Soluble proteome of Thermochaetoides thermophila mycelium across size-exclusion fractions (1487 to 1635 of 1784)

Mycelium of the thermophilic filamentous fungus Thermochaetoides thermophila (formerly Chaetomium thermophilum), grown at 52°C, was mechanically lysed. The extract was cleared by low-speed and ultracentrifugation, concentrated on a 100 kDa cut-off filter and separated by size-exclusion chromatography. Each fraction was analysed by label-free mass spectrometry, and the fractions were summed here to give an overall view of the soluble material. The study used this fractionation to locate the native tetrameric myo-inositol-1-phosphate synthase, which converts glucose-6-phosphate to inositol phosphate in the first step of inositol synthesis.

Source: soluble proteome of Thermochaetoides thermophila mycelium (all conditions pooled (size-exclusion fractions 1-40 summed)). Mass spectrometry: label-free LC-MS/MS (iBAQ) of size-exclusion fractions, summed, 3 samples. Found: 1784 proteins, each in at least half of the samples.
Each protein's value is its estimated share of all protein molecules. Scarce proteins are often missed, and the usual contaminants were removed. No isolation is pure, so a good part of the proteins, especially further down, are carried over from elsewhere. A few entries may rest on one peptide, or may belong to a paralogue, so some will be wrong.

{"rank": 1487, "symbol": "CTHT_0019320", "accession": "G0S318", "protein": "Amidohydrolase-related domain-containing protein", "amount (ppm)": 6, "detected in": "3/3"}
{"rank": 1488, "symbol": "CTHT_0061680", "accession": "G0SFD7", "protein": "Mitochondrial GTPase mss1-like protein", "amount (ppm)": 6, "detected in": "3/3"}
{"rank": 1489, "symbol": "CTHT_0030420", "accession": "G0S3S1", "protein": "Methyltransferase domain-containing protein", "amount (ppm)": 5.9, "detected in": "2/3"}
{"rank": 1490, "symbol": "CTHT_0032780", "accession": "G0S5A1", "protein": "Squalene monooxygenase", "amount (ppm)": 5.9, "detected in": "3/3"}
{"rank": 1491, "symbol": "CTHT_0051260", "accession": "G0SDC2", "protein": "FAD dependent oxidoreductase domain-containing protein", "amount (ppm)": 5.9, "detected in": "2/3"}
{"rank": 1492, "symbol": "CTHT_0033940", "accession": "G0S626", "protein": "Nudix hydrolase domain-containing protein", "amount (ppm)": 5.8, "detected in": "2/3"}
{"rank": 1493, "symbol": "CTHT_0006280", "accession": "G0RYD3", "protein": "PSP proline-rich domain-containing protein", "amount (ppm)": 5.8, "detected in": "3/3"}
{"rank": 1494, "symbol": "CTHT_0037530", "accession": "G0S7Z3", "protein": "Transmembrane 9 superfamily member", "amount (ppm)": 5.8, "detected in": "2/3"}
{"rank": 1495, "symbol": "CTHT_0000350", "accession": "G0RXT8", "protein": "Guanyl-specific ribonuclease-like protein", "amount (ppm)": 5.8, "detected in": "3/3"}
{"rank": 1496, "symbol": "CTHT_0055830", "accession": "G0SC40", "protein": "UBX domain-containing protein", "amount (ppm)": 5.8, "detected in": "3/3"}
{"rank": 1497, "symbol": "CTHT_0065950", "accession": "G0SGD7", "protein": "JmjC domain-containing protein", "amount (ppm)": 5.7, "detected in": "2/3"}
{"rank": 1498, "symbol": "CTHT_0008720", "accession": "G0S047", "protein": "K Homology domain-containing protein", "amount (ppm)": 5.7, "detected in": "3/3"}
{"rank": 1499, "symbol": "CTHT_0062730", "accession": "G0SE74", "protein": "Interferon-related developmental regulator N-terminal domain-containing protein", "amount (ppm)": 5.7, "detected in": "3/3"}
{"rank": 1500, "symbol": "CTHT_0041040", "accession": "G0SA53", "protein": "ABC transporter domain-containing protein", "amount (ppm)": 5.6, "detected in": "3/3"}
{"rank": 1501, "symbol": "CTHT_0003510", "accession": "G0RZM7", "protein": "TOG domain-containing protein", "amount (ppm)": 5.6, "detected in": "3/3"}
{"rank": 1502, "symbol": "CTHT_0038070", "accession": "G0S899", "protein": "Inositol hexakisphosphate and diphosphoinositol-pentakisphosphate kinase", "amount (ppm)": 5.6, "detected in": "3/3"}
{"rank": 1503, "symbol": "CTHT_0073090", "accession": "G0SHR4", "protein": "Probable dipeptidyl-aminopeptidase B", "amount (ppm)": 5.6, "detected in": "3/3"}
{"rank": 1504, "symbol": "CTHT_0019080", "accession": "G0S2Z5", "protein": "Putative carbohydrate binding protein", "amount (ppm)": 5.6, "detected in": "3/3"}
{"rank": 1505, "symbol": "CTHT_0024870", "accession": "G0S5N2", "protein": "NAD-dependent epimerase/dehydratase domain-containing protein", "amount (ppm)": 5.6, "detected in": "3/3"}
{"rank": 1506, "symbol": "CTHT_0062100", "accession": "G0SE18", "protein": "CP-type G domain-containing protein", "amount (ppm)": 5.6, "detected in": "2/3"}
{"rank": 1507, "symbol": "CTHT_0061690", "accession": "G0SFD8", "protein": "Nuclease-like protein", "amount (ppm)": 5.5, "detected in": "2/3"}
{"rank": 1508, "symbol": "CTHT_0029230", "accession": "G0S835", "protein": "Dipeptidase", "amount (ppm)": 5.5, "detected in": "2/3"}
{"rank": 1509, "symbol": "CTHT_0060680", "accession": "G0SF37", "protein": "Lysophospholipase", "amount (ppm)": 5.5, "detected in": "2/3"}
{"rank": 1510, "symbol": "CTHT_0038800", "accession": "G0S8N9", "protein": "Bromo domain-containing protein", "amount (ppm)": 5.5, "detected in": "2/3"}
{"rank": 1511, "symbol": "CTHT_0057500", "accession": "G0SCJ9", "protein": "Uncharacterized protein", "amount (ppm)": 5.3, "detected in": "2/3"}
{"rank": 1512, "symbol": "CTHT_0002710", "accession": "G0RZE8", "protein": "Uncharacterized protein", "amount (ppm)": 5.3, "detected in": "3/3"}
{"rank": 1513, "symbol": "CTHT_0061180", "accession": "G0SF87", "protein": "Pre-mRNA-processing protein 45", "amount (ppm)": 5.3, "detected in": "3/3"}
{"rank": 1514, "symbol": "CTHT_0073260", "accession": "G0SHT1", "protein": "Cytochrome c oxidase assembly factor 3", "amount (ppm)": 5.3, "detected in": "2/3"}
{"rank": 1515, "symbol": "CTHT_0032530", "accession": "G0S577", "protein": "Dicer-like protein 1", "amount (ppm)": 5.2, "detected in": "3/3"}
{"rank": 1516, "symbol": "CTHT_0063590", "accession": "G0SEF8", "protein": "ubiquitinyl hydrolase 1", "amount (ppm)": 5.2, "detected in": "3/3"}
{"rank": 1517, "symbol": "CTHT_0039400", "accession": "G0S497", "protein": "Ribosome biogenesis protein RLP24", "amount (ppm)": 5.2, "detected in": "2/3"}
{"rank": 1518, "symbol": "CTHT_0009470", "accession": "G0S0B9", "protein": "RNA helicase", "amount (ppm)": 5.2, "detected in": "3/3"}
{"rank": 1519, "symbol": "EFM5", "accession": "G0SB36", "protein": "Protein-lysine N-methyltransferase EFM5", "amount (ppm)": 5.2, "detected in": "2/3"}
{"rank": 1520, "symbol": "CTHT_0021570", "accession": "G0S3K4", "protein": "Isopenicillin N synthase-like Fe(2+) 2OG dioxygenase domain-containing protein", "amount (ppm)": 5.2, "detected in": "3/3"}
{"rank": 1521, "symbol": "CTHT_0013540", "accession": "G0S1G7", "protein": "Uncharacterized protein", "amount (ppm)": 5.1, "detected in": "3/3"}
{"rank": 1522, "symbol": "CTHT_0037020", "accession": "G0S7P1", "protein": "Thioredoxin", "amount (ppm)": 5.1, "detected in": "2/3"}
{"rank": 1523, "symbol": "RSP5", "accession": "G0S9J5", "protein": "E3 ubiquitin-protein ligase RSP5", "amount (ppm)": 5.1, "detected in": "3/3"}
{"rank": 1524, "symbol": "CTHT_0072950", "accession": "G0SHQ0", "protein": "Nucleolar protein 2", "amount (ppm)": 5, "detected in": "3/3"}
{"rank": 1525, "symbol": "CTHT_0044240", "accession": "G0S920", "protein": "Cytoplasmic 60S subunit biogenesis factor REI1 homolog", "amount (ppm)": 5, "detected in": "2/3"}
{"rank": 1526, "symbol": "CTHT_0015690", "accession": "G0S220", "protein": "Deoxyhypusine synthase", "amount (ppm)": 4.9, "detected in": "3/3"}
{"rank": 1527, "symbol": "CTHT_0045540", "accession": "G0S9E3", "protein": "Beta-catenin-like protein 1 N-terminal domain-containing protein", "amount (ppm)": 4.9, "detected in": "3/3"}
{"rank": 1528, "symbol": "CTHT_0056570", "accession": "G0SCA9", "protein": "Threonine aldolase-like protein", "amount (ppm)": 4.9, "detected in": "3/3"}
{"rank": 1529, "symbol": "CTHT_0071380", "accession": "G0SFM5", "protein": "Large ribosomal subunit protein uL13m", "amount (ppm)": 4.9, "detected in": "3/3"}
{"rank": 1530, "symbol": "PSD2", "accession": "G0SDP0", "protein": "Phosphatidylserine decarboxylase proenzyme 2", "amount (ppm)": 4.9, "detected in": "3/3"}
{"rank": 1531, "symbol": "CTHT_0051870", "accession": "G0SDI1", "protein": "GOLD domain-containing protein", "amount (ppm)": 4.8, "detected in": "2/3"}
{"rank": 1532, "symbol": "CTHT_0069760", "accession": "G0SHE7", "protein": "Uncharacterized protein", "amount (ppm)": 4.8, "detected in": "2/3"}
{"rank": 1533, "symbol": "CTHT_0047240", "accession": "G0S9U8", "protein": "Trafficking protein particle complex subunit BET3", "amount (ppm)": 4.8, "detected in": "2/3"}
{"rank": 1534, "symbol": "CTHT_0004280", "accession": "G0RZU9", "protein": "Homoserine O-acetyltransferase-like protein", "amount (ppm)": 4.8, "detected in": "3/3"}
{"rank": 1535, "symbol": "CTHT_0057890", "accession": "G0SCN8", "protein": "RRM domain-containing protein", "amount (ppm)": 4.8, "detected in": "2/3"}
{"rank": 1536, "symbol": "CTHT_0073170", "accession": "G0SHS2", "protein": "Uncharacterized protein", "amount (ppm)": 4.8, "detected in": "3/3"}
{"rank": 1537, "symbol": "CTHT_0017430", "accession": "G0S2J3", "protein": "Casein kinase substrate phosphoprotein PP28 domain-containing protein", "amount (ppm)": 4.8, "detected in": "2/3"}
{"rank": 1538, "symbol": "CTHT_0006330", "accession": "G0RYD8", "protein": "Putative pre-mRNA splicing protein", "amount (ppm)": 4.8, "detected in": "2/3"}
{"rank": 1539, "symbol": "HT_0057260", "accession": "G0SCH6", "protein": "Ribosome biogenesis regulatory protein homolog", "amount (ppm)": 4.7, "detected in": "2/3"}
{"rank": 1540, "symbol": "CTHT_0047180", "accession": "G0S9U2", "protein": "Protein kinase domain-containing protein", "amount (ppm)": 4.7, "detected in": "3/3"}
{"rank": 1541, "symbol": "CTHT_0066770", "accession": "G0SGL6", "protein": "M protein repeat protein", "amount (ppm)": 4.6, "detected in": "3/3"}
{"rank": 1542, "symbol": "CTHT_0051480", "accession": "G0SDE3", "protein": "HTH APSES-type domain-containing protein", "amount (ppm)": 4.6, "detected in": "2/3"}
{"rank": 1543, "symbol": "CTHT_0068790", "accession": "G0SH57", "protein": "Elongator complex protein 3", "amount (ppm)": 4.6, "detected in": "2/3"}
{"rank": 1544, "symbol": "CTHT_0060810", "accession": "G0SF50", "protein": "Aspartyl-tRNA synthetase-like protein", "amount (ppm)": 4.5, "detected in": "3/3"}
{"rank": 1545, "symbol": "CTHT_0028550", "accession": "G0S7R5", "protein": "DNA replication licensing factor MCM5", "amount (ppm)": 4.5, "detected in": "3/3"}
{"rank": 1546, "symbol": "CTHT_0061820", "accession": "G0SFF1", "protein": "CTLH domain-containing protein", "amount (ppm)": 4.5, "detected in": "3/3"}
{"rank": 1547, "symbol": "CTHT_0009800", "accession": "G0S0F1", "protein": "Putative calcium ion binding protein", "amount (ppm)": 4.4, "detected in": "3/3"}
{"rank": 1548, "symbol": "HT_0033460", "accession": "G0S5S6", "protein": "Symportin 1", "amount (ppm)": 4.4, "detected in": "3/3"}
{"rank": 1549, "symbol": "CTHT_0005670", "accession": "G0RY73", "protein": "non-specific serine/threonine protein kinase", "amount (ppm)": 4.4, "detected in": "3/3"}
{"rank": 1550, "symbol": "CTHT_0032870", "accession": "G0S5G4", "protein": "ATP-dependent RNA helicase SUV3, mitochondrial", "amount (ppm)": 4.4, "detected in": "3/3"}
{"rank": 1551, "symbol": "CTHT_0037050", "accession": "G0S7P3", "protein": "D-amino-acid oxidase-like protein", "amount (ppm)": 4.4, "detected in": "2/3"}
{"rank": 1552, "symbol": "CTHT_0026750", "accession": "G0S6M6", "protein": "Autophagy-related protein 16 domain-containing protein", "amount (ppm)": 4.4, "detected in": "3/3"}
{"rank": 1553, "symbol": "CTHT_0013820", "accession": "G0S1J5", "protein": "Protein-serine/threonine kinase", "amount (ppm)": 4.4, "detected in": "3/3"}
{"rank": 1554, "symbol": "CTHT_0034110", "accession": "G0S643", "protein": "DNA replication licensing factor MCM3", "amount (ppm)": 4.4, "detected in": "3/3"}
{"rank": 1555, "symbol": "CTHT_0002750", "accession": "G0RZF2", "protein": "histidine kinase", "amount (ppm)": 4.3, "detected in": "3/3"}
{"rank": 1556, "symbol": "CTHT_0044600", "accession": "G0S954", "protein": "Putative regulator of chromosome condensation protein", "amount (ppm)": 4.3, "detected in": "3/3"}
{"rank": 1557, "symbol": "CTHT_0022880", "accession": "G0S4H8", "protein": "Hydroxyacyl-thioester dehydratase-like protein", "amount (ppm)": 4.3, "detected in": "2/3"}
{"rank": 1558, "symbol": "CTHT_0063200", "accession": "G0SEB9", "protein": "DNA replication licensing factor MCM2", "amount (ppm)": 4.3, "detected in": "3/3"}
{"rank": 1559, "symbol": "CTHT_0014260", "accession": "G0S1N7", "protein": "BTB/POZ domain-containing protein", "amount (ppm)": 4.3, "detected in": "3/3"}
{"rank": 1560, "symbol": "CTHT_0019130", "accession": "G0S300", "protein": "Oxidoreductase-like protein", "amount (ppm)": 4.3, "detected in": "3/3"}
{"rank": 1561, "symbol": "CTHT_0049470", "accession": "G0SBA0", "protein": "Metallo-beta-lactamase domain-containing protein", "amount (ppm)": 4.3, "detected in": "3/3"}
{"rank": 1562, "symbol": "CTHT_0006940", "accession": "G0RYJ7", "protein": "Heterokaryon incompatibility protein HET-C-like protein", "amount (ppm)": 4.2, "detected in": "3/3"}
{"rank": 1563, "symbol": "CTHT_0035730", "accession": "G0S709", "protein": "Vacuolar protein sorting-associated protein 35", "amount (ppm)": 4.2, "detected in": "3/3"}
{"rank": 1564, "symbol": "CTHT_0054520", "accession": "G0SBR6", "protein": "DNA-directed RNA polymerase subunit beta", "amount (ppm)": 4.2, "detected in": "3/3"}
{"rank": 1565, "symbol": "CTHT_0041370", "accession": "G0SA86", "protein": "NAD-dependent epimerase/dehydratase domain-containing protein", "amount (ppm)": 4.2, "detected in": "3/3"}
{"rank": 1566, "symbol": "CTHT_0007300", "accession": "G0RYN3", "protein": "DM2 domain-containing protein", "amount (ppm)": 4.1, "detected in": "3/3"}
{"rank": 1567, "symbol": "CTHT_0026440", "accession": "G0S6J5", "protein": "Carboxypeptidase", "amount (ppm)": 4.1, "detected in": "2/3"}
{"rank": 1568, "symbol": "CTHT_0040150", "accession": "G0S8S3", "protein": "Nudix hydrolase domain-containing protein", "amount (ppm)": 4.1, "detected in": "3/3"}
{"rank": 1569, "symbol": "CTHT_0034840", "accession": "G0S6G5", "protein": "tRNA (guanine(10)-N(2))-methyltransferase", "amount (ppm)": 4.1, "detected in": "2/3"}
{"rank": 1570, "symbol": "CTHT_0054790", "accession": "G0SBU2", "protein": "Pre-mRNA processing factor 4 (PRP4)-like domain-containing protein", "amount (ppm)": 4.1, "detected in": "2/3"}
{"rank": 1571, "symbol": "CTHT_0016590", "accession": "G0S2A9", "protein": "DNA primase", "amount (ppm)": 4.1, "detected in": "3/3"}
{"rank": 1572, "symbol": "CTHT_0021650", "accession": "G0S3L1", "protein": "DUF1308 domain-containing protein", "amount (ppm)": 4, "detected in": "3/3"}
{"rank": 1573, "symbol": "CTHT_0066360", "accession": "G0SGH6", "protein": "Glutathione S-transferase-like protein", "amount (ppm)": 4, "detected in": "3/3"}
{"rank": 1574, "symbol": "CTHT_0022220", "accession": "G0S417", "protein": "3',5'-cyclic-nucleotide phosphodiesterase-like protein", "amount (ppm)": 4, "detected in": "3/3"}
{"rank": 1575, "symbol": "CTHT_0004940", "accession": "G0RY04", "protein": "SPX domain-containing protein", "amount (ppm)": 4, "detected in": "2/3"}
{"rank": 1576, "symbol": "CTHT_0066330", "accession": "G0SGH3", "protein": "Structural maintenance of chromosomes protein", "amount (ppm)": 4, "detected in": "3/3"}
{"rank": 1577, "symbol": "CTHT_0015980", "accession": "G0S249", "protein": "1,3-beta-glucanosyltransferase", "amount (ppm)": 4, "detected in": "2/3"}
{"rank": 1578, "symbol": "CTHT_0028070", "accession": "G0S7G6", "protein": "Putative myosin MYO2 protein", "amount (ppm)": 4, "detected in": "3/3"}
{"rank": 1579, "symbol": "CTHT_0074400", "accession": "G0SI40", "protein": "Uncharacterized protein", "amount (ppm)": 3.9, "detected in": "3/3"}
{"rank": 1580, "symbol": "CTHT_0034030", "accession": "G0S635", "protein": "DUF1237 domain-containing protein", "amount (ppm)": 3.9, "detected in": "3/3"}
{"rank": 1581, "symbol": "CTHT_0002510", "accession": "G0RZC8", "protein": "PITH domain-containing protein", "amount (ppm)": 3.9, "detected in": "3/3"}
{"rank": 1582, "symbol": "CTHT_0003700", "accession": "G0RZP5", "protein": "L-lactate dehydrogenase (cytochrome)", "amount (ppm)": 3.9, "detected in": "2/3"}
{"rank": 1583, "symbol": "CTHT_0009270", "accession": "G0S099", "protein": "DNA-directed RNA polymerase subunit", "amount (ppm)": 3.9, "detected in": "2/3"}
{"rank": 1584, "symbol": "CTHT_0064960", "accession": "G0SG42", "protein": "alpha-glucosidase", "amount (ppm)": 3.9, "detected in": "2/3"}
{"rank": 1585, "symbol": "CTHT_0011310", "accession": "G0S0U9", "protein": "GRIP domain-containing protein", "amount (ppm)": 3.9, "detected in": "3/3"}
{"rank": 1586, "symbol": "CTHT_0005780", "accession": "G0RY84", "protein": "RNA helicase", "amount (ppm)": 3.9, "detected in": "3/3"}
{"rank": 1587, "symbol": "CTHT_0069110", "accession": "G0SH87", "protein": "adenosylmethionine decarboxylase", "amount (ppm)": 3.8, "detected in": "2/3"}
{"rank": 1588, "symbol": "CTHT_0062690", "accession": "G0SE70", "protein": "Centractin", "amount (ppm)": 3.8, "detected in": "2/3"}
{"rank": 1589, "symbol": "CTHT_0028600", "accession": "G0S7S0", "protein": "Dtdp-4-dehydrorhamnose reductase-like protein", "amount (ppm)": 3.8, "detected in": "2/3"}
{"rank": 1590, "symbol": "CTHT_0055400", "accession": "G0SC01", "protein": "Hemerythrin-like domain-containing protein", "amount (ppm)": 3.7, "detected in": "2/3"}
{"rank": 1591, "symbol": "CTHT_0059850", "accession": "G0SEV6", "protein": "DUF3500 domain-containing protein", "amount (ppm)": 3.7, "detected in": "3/3"}
{"rank": 1592, "symbol": "CTHT_0070100", "accession": "G0SHI1", "protein": "Putative chromatin binding protein", "amount (ppm)": 3.7, "detected in": "2/3"}
{"rank": 1593, "symbol": "RAD50", "accession": "G0SHW7", "protein": "DNA repair protein RAD50", "amount (ppm)": 3.7, "detected in": "3/3"}
{"rank": 1594, "symbol": "CTHT_0027650", "accession": "G0S771", "protein": "Succinate dehydrogenase cytochrome-like protein", "amount (ppm)": 3.7, "detected in": "2/3"}
{"rank": 1595, "symbol": "CTHT_0028500", "accession": "G0S7R0", "protein": "5'-3' exoribonuclease 1", "amount (ppm)": 3.7, "detected in": "3/3"}
{"rank": 1596, "symbol": "CTHT_0006730", "accession": "G0RYH7", "protein": "V-type proton ATPase subunit a", "amount (ppm)": 3.7, "detected in": "3/3"}
{"rank": 1597, "symbol": "CTHT_0057720", "accession": "G0SCM1", "protein": "Crh-like protein", "amount (ppm)": 3.6, "detected in": "2/3"}
{"rank": 1598, "symbol": "CTHT_0072010", "accession": "G0SFT0", "protein": "Rhodanese domain-containing protein", "amount (ppm)": 3.6, "detected in": "2/3"}
{"rank": 1599, "symbol": "CTHT_0021050", "accession": "G0S3H4", "protein": "Acyltransferase MbtK/IucB-like conserved domain-containing protein", "amount (ppm)": 3.6, "detected in": "2/3"}
{"rank": 1600, "symbol": "CTHT_0047090", "accession": "G0S9T4", "protein": "Uncharacterized protein", "amount (ppm)": 3.6, "detected in": "3/3"}
{"rank": 1601, "symbol": "CTHT_0065630", "accession": "G0SGA5", "protein": "Spindle pole body component", "amount (ppm)": 3.6, "detected in": "3/3"}
{"rank": 1602, "symbol": "CTHT_0008960", "accession": "G0S071", "protein": "Exonuclease domain-containing protein", "amount (ppm)": 3.6, "detected in": "3/3"}
{"rank": 1603, "symbol": "CTHT_0033170", "accession": "G0S5J4", "protein": "Bystin-like protein", "amount (ppm)": 3.5, "detected in": "3/3"}
{"rank": 1604, "symbol": "CTHT_0061770", "accession": "G0SFE6", "protein": "GST N-terminal domain-containing protein", "amount (ppm)": 3.5, "detected in": "3/3"}
{"rank": 1605, "symbol": "CTHT_0020230", "accession": "G0S399", "protein": "Putative sit4-associating protein", "amount (ppm)": 3.5, "detected in": "3/3"}
{"rank": 1606, "symbol": "CTHT_0015900", "accession": "G0S241", "protein": "Peptidyl-tRNA hydrolase-like protein", "amount (ppm)": 3.5, "detected in": "2/3"}
{"rank": 1607, "symbol": "CTHT_0067960", "accession": "G0SGY0", "protein": "Ubiquitin carboxyl-terminal hydrolase", "amount (ppm)": 3.5, "detected in": "2/3"}
{"rank": 1608, "symbol": "CTHT_0039850", "accession": "G0S8P3", "protein": "Serine-type endopeptidase-like protein", "amount (ppm)": 3.5, "detected in": "2/3"}
{"rank": 1609, "symbol": "CTHT_0017560", "accession": "G0S2K6", "protein": "Adenosine 5'-monophosphoramidase HNT1", "amount (ppm)": 3.5, "detected in": "2/3"}
{"rank": 1610, "symbol": "CTHT_0073420", "accession": "G0SHU6", "protein": "Sorting nexin-4", "amount (ppm)": 3.4, "detected in": "3/3"}
{"rank": 1611, "symbol": "CTHT_0040680", "accession": "G0SA18", "protein": "Putative dihydrodipicolinate protein", "amount (ppm)": 3.4, "detected in": "2/3"}
{"rank": 1612, "symbol": "CTHT_0030270", "accession": "G0S3Q7", "protein": "DnaJ homolog 1, mitochondrial", "amount (ppm)": 3.4, "detected in": "3/3"}
{"rank": 1613, "symbol": "CTHT_0067850", "accession": "G0SGW9", "protein": "AP-1 complex subunit gamma", "amount (ppm)": 3.4, "detected in": "2/3"}
{"rank": 1614, "symbol": "CTHT_0027220", "accession": "G0S6X6", "protein": "MAPEG family protein", "amount (ppm)": 3.4, "detected in": "2/3"}
{"rank": 1615, "symbol": "CTHT_0009150", "accession": "G0S087", "protein": "Nucleotide exchange factor SIL1", "amount (ppm)": 3.3, "detected in": "2/3"}
{"rank": 1616, "symbol": "CTHT_0006420", "accession": "G0RYE6", "protein": "Lariat debranching enzyme C-terminal domain-containing protein", "amount (ppm)": 3.3, "detected in": "3/3"}
{"rank": 1617, "symbol": "CTHT_0051060", "accession": "G0SDA3", "protein": "Pre-mRNA splicing factor prp1-like protein", "amount (ppm)": 3.3, "detected in": "3/3"}
{"rank": 1618, "symbol": "CTHT_0004130", "accession": "G0RZT6", "protein": "non-specific serine/threonine protein kinase", "amount (ppm)": 3.3, "detected in": "2/3"}
{"rank": 1619, "symbol": "CTHT_0028750", "accession": "G0S7T5", "protein": "DNA polymerase", "amount (ppm)": 3.2, "detected in": "3/3"}
{"rank": 1620, "symbol": "CTHT_0022080", "accession": "G0S404", "protein": "Beta-glucosidase cel3A", "amount (ppm)": 3.2, "detected in": "3/3"}
{"rank": 1621, "symbol": "CTHT_0073870", "accession": "G0SHY9", "protein": "Beta-mannosidase B", "amount (ppm)": 3.2, "detected in": "3/3"}
{"rank": 1622, "symbol": "CTHT_0055370", "accession": "G0SBZ8", "protein": "Peptidyl-prolyl cis-trans isomerase", "amount (ppm)": 3.2, "detected in": "3/3"}
{"rank": 1623, "symbol": "NAT10", "accession": "G0S273", "protein": "RNA cytidine acetyltransferase", "amount (ppm)": 3.2, "detected in": "3/3"}
{"rank": 1624, "symbol": "CTHT_0017780", "accession": "G0S2M6", "protein": "chitinase", "amount (ppm)": 3.2, "detected in": "2/3"}
{"rank": 1625, "symbol": "CTHT_0071410", "accession": "G0SFM8", "protein": "FAR1 domain-containing protein", "amount (ppm)": 3.2, "detected in": "2/3"}
{"rank": 1626, "symbol": "CTHT_0045180", "accession": "G0S9B0", "protein": "Trafficking protein particle complex subunit 2-like protein", "amount (ppm)": 3.1, "detected in": "2/3"}
{"rank": 1627, "symbol": "CTHT_0067910", "accession": "G0SGX5", "protein": "Protein CASP", "amount (ppm)": 3, "detected in": "3/3"}
{"rank": 1628, "symbol": "CTHT_0024190", "accession": "G0S5B2", "protein": "Small COPII coat GTPase SAR1", "amount (ppm)": 3, "detected in": "2/3"}
{"rank": 1629, "symbol": "CTHT_0008520", "accession": "G0S028", "protein": "Putative mitochondrial carrier protein", "amount (ppm)": 3, "detected in": "2/3"}
{"rank": 1630, "symbol": "CTHT_0062110", "accession": "G0SE19", "protein": "Putative low-temperature viability protein", "amount (ppm)": 2.9, "detected in": "3/3"}
{"rank": 1631, "symbol": "CTHT_0068240", "accession": "G0SH06", "protein": "Branchpoint-bridging protein", "amount (ppm)": 2.9, "detected in": "2/3"}
{"rank": 1632, "symbol": "CTHT_0025470", "accession": "G0S5Z5", "protein": "2'-phosphotransferase", "amount (ppm)": 2.8, "detected in": "2/3"}
{"rank": 1633, "symbol": "CTHT_0063880", "accession": "G0SEI6", "protein": "Mitogen-activated protein kinase", "amount (ppm)": 2.8, "detected in": "3/3"}
{"rank": 1634, "symbol": "CTHT_0022800", "accession": "G0S4H1", "protein": "Uncharacterized protein", "amount (ppm)": 2.8, "detected in": "2/3"}
{"rank": 1635, "symbol": "CTHT_0073600", "accession": "G0SHW4", "protein": "GID complex catalytic subunit 2", "amount (ppm)": 2.8, "detected in": "2/3"}